A0A287GJ58 – ATP synthase subunit beta in Hordeum vulgare

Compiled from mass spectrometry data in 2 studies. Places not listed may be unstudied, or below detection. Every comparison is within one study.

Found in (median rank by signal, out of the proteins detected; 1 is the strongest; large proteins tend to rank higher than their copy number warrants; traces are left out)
root — #4 of 1900 (1 study)
shoot — #16 of 1800 (1 study)
root tip — #40 of 3900 (1 study)

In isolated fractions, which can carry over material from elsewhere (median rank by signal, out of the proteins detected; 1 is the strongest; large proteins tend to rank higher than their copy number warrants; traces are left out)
root tip, chromosome-depleted fraction — #13 of 4200 (1 study)
root tip, chromosomes — #73 of 3400 (1 study)